PTAC13 AT3g09210/F3L24_8, Arabidopsis thaliana

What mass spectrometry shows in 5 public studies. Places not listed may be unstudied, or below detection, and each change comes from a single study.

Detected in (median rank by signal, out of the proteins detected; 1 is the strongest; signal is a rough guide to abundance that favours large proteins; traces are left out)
* whole plant; no. 3300 of 10000 (1 study)
* seedling; no. 2900 of 6300 (2 studies, 1900 to 4000)
* shoot; no. 2400 of 3700 (1 study)

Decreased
* seeds of Arabidopsis thaliana accession Cvi-0 vs seeds of Arabidopsis thaliana accession Col-0 | Cvi-0 vs Col-0, imbibed seeds, monosomal fraction | 3.2x (n=3)